== Equus caballus F6VZR0 Galectin ==

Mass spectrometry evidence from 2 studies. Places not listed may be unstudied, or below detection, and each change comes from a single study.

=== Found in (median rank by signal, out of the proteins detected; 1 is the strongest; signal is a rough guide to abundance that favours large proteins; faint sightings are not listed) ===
deep digital flexor tendon  no. 2000 of 3900 (1 study)
left atrium  no. 2100 of 3100 (1 study)
superficial digital flexor tendon  no. 2800 of 4600 (1 study)